**Protein content of mouse C2C12 myotubes transfected with control siRNA [1-211 of 6985]**

C2C12 is a mouse myoblast line that fuses into multinucleated myotubes when differentiated in culture, and it is widely used as a model of skeletal muscle. These myotubes received a non-targeting control siRNA and are the baseline for experiments that knock down RyR1, the skeletal muscle calcium-release channel of the sarcoplasmic reticulum.

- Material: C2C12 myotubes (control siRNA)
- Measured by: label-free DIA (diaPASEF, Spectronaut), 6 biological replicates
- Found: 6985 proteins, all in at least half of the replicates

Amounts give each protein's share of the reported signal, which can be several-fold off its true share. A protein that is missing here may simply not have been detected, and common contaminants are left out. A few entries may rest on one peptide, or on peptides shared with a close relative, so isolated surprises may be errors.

| Symbol | Name | Abundance (ppm) | Detected in |
| --- | --- | --- | --- |
| Vim | Vimentin | 14000 | 6/6 |
| H4c1 | Histone H4 | 7600 | 6/6 |
| Des | Desmin | 7500 | 6/6 |
| Slc25a5 | ADP/ATP translocase 2 | 6000 | 6/6 |
| Actb | Actin, cytoplasmic 1 | 5800 | 6/6 |
| Hspa8 | Heat shock cognate 71 kDa protein | 5600 | 6/6 |
| Myl1 | Myosin light chain 1/3, skeletal muscle isoform | 5200 | 6/6 |
| Slc25a4 | ADP/ATP translocase 1 | 5100 | 6/6 |
| Mdh2 | Malate dehydrogenase, mitochondrial | 5100 | 6/6 |
| Hspa2 | Heat shock-related 70 kDa protein 2 | 4600 | 6/6 |
| Tubb4b | Tubulin beta-4B chain | 4500 | 6/6 |
| Lmna | Prelamin-A/C | 4200 | 6/6 |
| Atp5f1a | ATP synthase F(1) complex subunit alpha, mitochondrial | 4200 | 6/6 |
| Atp5f1b | ATP synthase F(1) complex catalytic subunit beta, mitochondrial | 4000 | 6/6 |
| P4hb | Protein disulfide-isomerase | 3900 | 6/6 |
| Eef1a1 | Elongation factor 1-alpha 1 | 3800 | 6/6 |
| Hspa9 | Stress-70 protein, mitochondrial | 3700 | 6/6 |
| Myh1 | Myosin-1 | 3700 | 6/6 |
| Actn4 | Alpha-actinin-4 | 3700 | 6/6 |
| Acta2 | Actin, aortic smooth muscle | 3600 | 6/6 |
| Cs | Citrate synthase, mitochondrial | 3500 | 6/6 |
| H2ac4/H2ac6/H2ac7/… | Histone H2A type 1-B | 3400 | 6/6 |
| Gapdh | Glyceraldehyde-3-phosphate dehydrogenase | 3300 | 6/6 |
| Flnc | Filamin-C | 3300 | 6/6 |
| Rps27a | Ubiquitin-ribosomal protein eS31 fusion protein | 3200 | 6/6 |
| Atp2a1 | Sarcoplasmic/endoplasmic reticulum calcium ATPase 1 | 3200 | 6/6 |
| Hspe1 | 10 kDa heat shock protein, mitochondrial | 3200 | 6/6 |
| Hspa5 | Endoplasmic reticulum chaperone BiP | 3200 | 6/6 |
| Aldh2 | Aldehyde dehydrogenase, mitochondrial | 3000 | 6/6 |
| Tnni1 | Troponin I, slow skeletal muscle | 3000 | 6/6 |
| H1-3 | Histone H1.3 | 2900 | 6/6 |
| Tpm2 | Tropomyosin beta chain | 2900 | 6/6 |
| Slc25a3 | Solute carrier family 25 member 3 | 2900 | 6/6 |
| Anxa6 | Annexin A6 | 2900 | 6/6 |
| Aco2 | Aconitate hydratase, mitochondrial | 2800 | 6/6 |
| Calr | Calreticulin | 2800 | 6/6 |
| Tuba1a | Tubulin alpha-1A chain | 2800 | 6/6 |
| Myl11 | Myosin regulatory light chain 11 | 2700 | 6/6 |
| Klhl41 | Kelch-like protein 41 | 2700 | 6/6 |
| Plec | Plectin | 2700 | 6/6 |
| Arl6ip5 | PRA1 family protein 3 | 2500 | 6/6 |
| Tnnc1 | Troponin C, slow skeletal and cardiac muscles | 2500 | 6/6 |
| Hadhb | Trifunctional enzyme subunit beta, mitochondrial | 2400 | 6/6 |
| Hsp90ab1 | Heat shock protein HSP 90-beta | 2400 | 6/6 |
| Nes | Nestin | 2400 | 6/6 |
| Hspd1 | 60 kDa heat shock protein, mitochondrial | 2400 | 6/6 |
| Rps18 | Small ribosomal subunit protein uS13 | 2300 | 6/6 |
| Hnrnpa2b1 | Heterogeneous nuclear ribonucleoproteins A2/B1 | 2300 | 6/6 |
| Myh3 | Myosin-3 | 2300 | 6/6 |
| Atp5po | ATP synthase peripheral stalk subunit OSCP, mitochondrial | 2300 | 6/6 |
| Tpm1 | Tropomyosin alpha-1 chain | 2300 | 6/6 |
| Atp5mf | ATP synthase F(0) complex subunit f, mitochondrial | 2300 | 6/6 |
| Rps9 | Small ribosomal subunit protein uS4 | 2200 | 6/6 |
| Pdia3 | Protein disulfide-isomerase A3 | 2100 | 6/6 |
| Srl | Sarcalumenin | 2100 | 6/6 |
| Prdx3 | Thioredoxin-dependent peroxide reductase, mitochondrial | 2100 | 6/6 |
| Anxa2 | Annexin A2 | 2100 | 6/6 |
| Trim43b/Trim43c/Trim43a | Tripartite motif-containing protein 43B | 2100 | 6/6 |
| Myh9 | Myosin-9 | 2100 | 6/6 |
| Ppia | Peptidyl-prolyl cis-trans isomerase A | 2000 | 6/6 |
| Myh8 | Myosin-8 | 2000 | 6/6 |
| Pdhb | Pyruvate dehydrogenase E1 component subunit beta, mitochondrial | 2000 | 6/6 |
| Serpinh1 | Serpin H1 | 2000 | 6/6 |
| Cryab | Alpha-crystallin B chain | 1900 | 6/6 |
| Rpl27a | Large ribosomal subunit protein uL15 | 1900 | 6/6 |
| Vdac2 | Non-selective voltage-gated ion channel VDAC2 | 1900 | 6/6 |
| Idh3a | Isocitrate dehydrogenase [NAD] subunit alpha, mitochondrial | 1900 | 6/6 |
| Lmnb2 | Lamin-B2 | 1900 | 6/6 |
| Flna | Filamin-A | 1900 | 6/6 |
| Atp2a2 | Sarcoplasmic/endoplasmic reticulum calcium ATPase 2 | 1800 | 6/6 |
| Hspb1 | Heat shock protein beta-1 | 1800 | 6/6 |
| Rps25 | Small ribosomal subunit protein eS25 | 1800 | 6/6 |
| Vdac1 | Voltage-dependent anion-selective channel protein 1 | 1800 | 6/6 |
| Lgals1 | Galectin-1 | 1800 | 6/6 |
| Fn1 | Fibronectin | 1800 | 6/6 |
| Myl6 | Myosin light polypeptide 6 | 1800 | 6/6 |
| Rps19 | Small ribosomal subunit protein eS19 | 1800 | 6/6 |
| Reep5 | Receptor expression-enhancing protein | 1800 | 6/6 |
| Atp5c1 | ATP synthase subunit gamma | 1800 | 6/6 |
| Trim72 | Tripartite motif-containing protein 72 | 1700 | 6/6 |
| Acaa2 | 3-ketoacyl-CoA thiolase, mitochondrial | 1700 | 6/6 |
| Ddx5 | Probable ATP-dependent RNA helicase DDX5 | 1700 | 6/6 |
| Lamp2 | Lysosome-associated membrane glycoprotein 2 | 1700 | 6/6 |
| Actn2 | Alpha-actinin-2 | 1700 | 6/6 |
| Hsp90b1 | Endoplasmin | 1700 | 6/6 |
| Tuba4a | Tubulin alpha-4A chain | 1700 | 6/6 |
| Casq2 | Calsequestrin-2 | 1700 | 6/6 |
| Ddx39b | Spliceosome RNA helicase Ddx39b | 1700 | 6/6 |
| Rpsa | Small ribosomal subunit protein uS2 | 1700 | 6/6 |
| Actn3 | Alpha-actinin-3 | 1700 | 6/6 |
| Rplp2 | Large ribosomal subunit protein P2 | 1700 | 6/6 |
| Ahnak | AHNAK nucleoprotein (desmoyokin) | 1700 | 6/6 |
| Pkm | Pyruvate kinase PKM | 1700 | 6/6 |
| Atp5me | ATP synthase F(0) complex subunit e, mitochondrial | 1600 | 6/6 |
| Atp5f1d | ATP synthase F(1) complex subunit delta, mitochondrial | 1600 | 6/6 |
| Rtn4 | Reticulon-4 | 1600 | 6/6 |
| Tpm4 | Tropomyosin alpha-4 chain | 1600 | 6/6 |
| Acadl | Long-chain specific acyl-CoA dehydrogenase, mitochondrial | 1600 | 6/6 |
| Atp5pd | ATP synthase peripheral stalk subunit d, mitochondrial | 1600 | 6/6 |
| Cyb5r3 | NADH-cytochrome b5 reductase 3 | 1600 | 6/6 |
| Rps14 | Small ribosomal subunit protein uS11 | 1600 | 6/6 |
| Ckm | Creatine kinase M-type | 1600 | 6/6 |
| Myl4 | Myosin light chain 4 | 1600 | 6/6 |
| Ogdh | 2-oxoglutarate dehydrogenase complex component E1 | 1500 | 6/6 |
| Bin1 | Myc box-dependent-interacting protein 1 | 1500 | 6/6 |
| Vat1 | Synaptic vesicle membrane protein VAT-1 homolog | 1500 | 6/6 |
| Eno1 | Alpha-enolase | 1500 | 6/6 |
| Haus4 | HAUS augmin-like complex subunit 4 | 1500 | 6/6 |
| Sdhb | Succinate dehydrogenase [ubiquinone] iron-sulfur subunit, mitochondrial | 1500 | 6/6 |
| Phb1 | Prohibitin 1 | 1500 | 6/6 |
| Ldha | L-lactate dehydrogenase A chain | 1500 | 6/6 |
| Tubb2b | Tubulin beta-2B chain | 1500 | 6/6 |
| Hnrnpf | Heterogeneous nuclear ribonucleoprotein F | 1500 | 6/6 |
| Vapa | Vesicle-associated membrane protein-associated protein A | 1500 | 6/6 |
| Pdia6 | Protein disulfide-isomerase A6 | 1500 | 6/6 |
| Lgals3 | Galectin-3 | 1500 | 6/6 |
| Rps6 | Small ribosomal subunit protein eS6 | 1500 | 6/6 |
| Mif | Macrophage migration inhibitory factor | 1500 | 6/6 |
| Eno3 | Beta-enolase | 1500 | 6/6 |
| Rdx | Radixin | 1500 | 6/6 |
| Ndufa4 | Cytochrome c oxidase subunit NDUFA4 | 1500 | 6/6 |
| Rpl6 | Large ribosomal subunit protein eL6 | 1500 | 6/6 |
| Rps12 | Small ribosomal subunit protein eS12 | 1400 | 6/6 |
| Got2 | Aspartate aminotransferase, mitochondrial | 1400 | 6/6 |
| Myh4 | Myosin-4 | 1400 | 6/6 |
| H1-5 | Histone H1.5 | 1400 | 6/6 |
| Rps28 | Small ribosomal subunit protein eS28 | 1400 | 6/6 |
| Etfa | Electron transfer flavoprotein subunit alpha, mitochondrial | 1400 | 6/6 |
| Aldoa | Fructose-bisphosphate aldolase A | 1400 | 6/6 |
| Myl6b | Myosin light chain 6B | 1400 | 6/6 |
| Rps10 | Small ribosomal subunit protein eS10 | 1400 | 6/6 |
| Ncl | Nucleolin | 1400 | 6/6 |
| Rpl7a | Large ribosomal subunit protein eL8 | 1400 | 6/6 |
| Rps2 | Small ribosomal subunit protein uS5 | 1400 | 6/6 |
| Cfl1 | Cofilin-1 | 1400 | 6/6 |
| Rps4x | Small ribosomal subunit protein eS4 | 1400 | 6/6 |
| Rplp0 | Large ribosomal subunit protein uL10 | 1400 | 6/6 |
| Eef2 | Elongation factor 2 | 1300 | 6/6 |
| Rpl14 | Large ribosomal subunit protein eL14 | 1300 | 6/6 |
| Idh2 | Isocitrate dehydrogenase [NADP], mitochondrial | 1300 | 6/6 |
| Hnrnpu | Heterogeneous nuclear ribonucleoprotein U | 1300 | 6/6 |
| Tecr | Very-long-chain enoyl-CoA reductase | 1300 | 6/6 |
| Rpl4 | Large ribosomal subunit protein uL4 | 1300 | 6/6 |
| Sucla2 | Succinate--CoA ligase [ADP-forming] subunit beta, mitochondrial | 1300 | 6/6 |
| Mdh1 | Malate dehydrogenase, cytoplasmic | 1300 | 6/6 |
| Uqcrc1 | Cytochrome b-c1 complex subunit 1, mitochondrial | 1300 | 6/6 |
| Hnrnpd | Heterogeneous nuclear ribonucleoprotein D0 | 1300 | 6/6 |
| Cox6b1 | Cytochrome c oxidase subunit 6B1 | 1300 | 6/6 |
| Atp5pf | ATP synthase peripheral stalk subunit F6, mitochondrial | 1200 | 6/6 |
| Hnrnpk | Heterogeneous nuclear ribonucleoprotein K | 1200 | 6/6 |
| Acot9 | Acyl-coenzyme A thioesterase 9, mitochondrial | 1200 | 6/6 |
| Tnnc2 | Troponin C, skeletal muscle | 1200 | 6/6 |
| Ostc | Oligosaccharyltransferase complex subunit OSTC | 1200 | 6/6 |
| Ywhaz | 14-3-3 protein zeta/delta | 1200 | 6/6 |
| Psap | Prosaposin | 1200 | 6/6 |
| Hadha | Trifunctional enzyme subunit alpha, mitochondrial | 1200 | 6/6 |
| Vcp | Transitional endoplasmic reticulum ATPase | 1200 | 6/6 |
| Prdx5 | Peroxiredoxin-5, mitochondrial | 1200 | 6/6 |
| Etfb | Electron transfer flavoprotein subunit beta | 1200 | 6/6 |
| Rpl26 | Large ribosomal subunit protein uL24 | 1200 | 6/6 |
| Srsf3 | Serine/arginine-rich splicing factor 3 | 1200 | 6/6 |
| Srsf1 | Serine/arginine-rich splicing factor 1 | 1200 | 6/6 |
| Rps16 | Small ribosomal subunit protein uS9 | 1200 | 6/6 |
| Atp5pb | ATP synthase peripheral stalk subunit b, mitochondrial | 1200 | 6/6 |
| Rpl9 | Large ribosomal subunit protein uL6 | 1200 | 6/6 |
| Cox5a | Cytochrome c oxidase subunit 5A, mitochondrial | 1100 | 6/6 |
| Rpl7 | Large ribosomal subunit protein uL30 | 1100 | 6/6 |
| Sod2 | Superoxide dismutase [Mn], mitochondrial | 1100 | 6/6 |
| Rpl13 | Large ribosomal subunit protein eL13 | 1100 | 6/6 |
| Shmt2 | Serine hydroxymethyltransferase, mitochondrial | 1100 | 6/6 |
| Ctsd | Cathepsin D | 1100 | 6/6 |
| Hnrnpa1 | Heterogeneous nuclear ribonucleoprotein A1 | 1100 | 6/6 |
| H2bc7/H2bc12 | Histone H2B type 1-F/J/L | 1100 | 6/6 |
| Lrrc59 | Leucine-rich repeat-containing protein 59 | 1100 | 6/6 |
| Txndc5 | Thioredoxin domain-containing protein 5 | 1100 | 6/6 |
| Rps3 | Small ribosomal subunit protein uS3 | 1000 | 6/6 |
| Dld | Dihydrolipoyl dehydrogenase, mitochondrial | 1000 | 6/6 |
| Acta1 | Actin, alpha skeletal muscle | 1000 | 6/6 |
| Tardbp | TAR DNA-binding protein 43 | 1000 | 6/6 |
| Mybph | Myosin-binding protein H | 1000 | 6/6 |
| Tmed10 | Transmembrane emp24 domain-containing protein 10 | 1000 | 6/6 |
| Myl12b | Myosin regulatory light chain 12B | 1000 | 6/6 |
| Uqcrfs1 | Cytochrome b-c1 complex subunit Rieske, mitochondrial | 1000 | 6/6 |
| Rack1 | Small ribosomal subunit protein RACK1 | 1000 | 6/6 |
| Lman2 | Vesicular integral-membrane protein VIP36 | 1000 | 6/6 |
| Rpl24 | Large ribosomal subunit protein eL24 | 1000 | 6/6 |
| Dlat | Dihydrolipoyllysine-residue acetyltransferase component of pyruvate dehydrogenase complex, mitochondrial | 1000 | 6/6 |
| Rpl12 | Large ribosomal subunit protein uL11 | 1000 | 6/6 |
| S100a4 | Protein S100-A4 | 1000 | 6/6 |
| Myh7 | Myosin-7 | 990 | 6/6 |
| Ncam1 | Neural cell adhesion molecule 1 | 990 | 6/6 |
| Tnni2 | Troponin I, fast skeletal muscle | 980 | 6/6 |
| Rpl18 | Large ribosomal subunit protein eL18 | 980 | 6/6 |
| Itga7 | Integrin alpha-7 | 970 | 6/6 |
| Canx | Calnexin | 970 | 6/6 |
| Rps3a | Small ribosomal subunit protein eS1 | 970 | 6/6 |
| Scarb2 | Lysosome membrane protein 2 | 970 | 6/6 |
| Rpl15 | Large ribosomal subunit protein eL15 | 970 | 6/6 |
| Ttn | Titin | 970 | 6/6 |
| Prdx2 | Peroxiredoxin-2 | 960 | 6/6 |
| Rps20 | Small ribosomal subunit protein uS10 | 960 | 6/6 |
| Ppib | Peptidyl-prolyl cis-trans isomerase B | 950 | 6/6 |
| Cfi | Complement factor I | 950 | 5/6 |
| C1qbp | Complement component 1 Q subcomponent-binding protein, mitochondrial | 940 | 6/6 |
| Ndufs3 | NADH dehydrogenase [ubiquinone] iron-sulfur protein 3, mitochondrial | 940 | 6/6 |
| Uqcrb | Cytochrome b-c1 complex subunit 7 | 940 | 6/6 |
| Pcbp2 | Poly(rC)-binding protein 2 | 930 | 6/6 |
| Sptan1 | Spectrin alpha chain, non-erythrocytic 1 | 930 | 6/6 |
| Hnrnpm | Heterogeneous nuclear ribonucleoprotein M | 930 | 6/6 |
| Flnb | Filamin-B | 920 | 6/6 |
| Ehd4 | EH domain-containing protein 4 | 920 | 6/6 |

Vimentin tops the list, and desmin, nestin, embryonic myosin heavy chain (Myh3) and slow troponins (Tnni1, Tnnc1) rank high, which fits immature cultured myotubes alongside unfused myoblasts more than adult muscle. Mitochondrial ADP/ATP translocases, ATP synthase subunits and TCA cycle enzymes such as Mdh2, Cs and Aco2 are also abundant, as are the ER chaperones BiP, calreticulin and protein disulfide-isomerase.